Trypanosoma brucei Tb927.10.8190 T-complex protein 1, theta subunit, putative [Tb927.10.8190:mRNA-p1]

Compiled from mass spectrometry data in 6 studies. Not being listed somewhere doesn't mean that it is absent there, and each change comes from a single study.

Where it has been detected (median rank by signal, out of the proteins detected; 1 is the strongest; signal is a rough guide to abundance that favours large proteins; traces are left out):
bloodstream form	rank 140 of 3900 (1 study)
cultured cells	rank 250 of 3700 (4 studies, 64 to 310)

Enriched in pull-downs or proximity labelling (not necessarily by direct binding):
TbVPS23 pull-down vs untagged control pull-down, in anti-GFP pull-downs from cryomilled Trypanosoma brucei cells: 2.8x (n=2)